# Pseudomonas aeruginosa ADP/GDP-polyphosphate phosphotransferase (PA14_01730)

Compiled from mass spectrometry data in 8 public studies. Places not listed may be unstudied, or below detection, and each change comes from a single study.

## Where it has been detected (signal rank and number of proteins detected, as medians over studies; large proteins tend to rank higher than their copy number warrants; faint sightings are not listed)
- cultured cells	rank 250 of 2600 (7 studies, 160 to 2200)

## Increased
- 6 h vs 1 h of growth — Pseudomonas aeruginosa PA14 liquid cultures — 2.6x (n=4)
- 10 h vs 1 h of growth — Pseudomonas aeruginosa PA14 liquid cultures — 1.7x (n=4)

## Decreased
- nutrient-replete growth vs 48 h nitrogen starvation — Pseudomonas aeruginosa UCBPP-PA14 cells in MOPS minimal medium — 6.4x (n=4)